Danio rerio txlna (Alpha-taxilin)

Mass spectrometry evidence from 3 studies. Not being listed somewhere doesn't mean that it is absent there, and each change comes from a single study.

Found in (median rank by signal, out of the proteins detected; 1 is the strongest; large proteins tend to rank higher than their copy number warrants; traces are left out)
- embryo; #2200 of 3800 (1 study)
- ventricle; #3400 of 5000 (1 study)
- larval trunk; #4600 of 6800 (1 study)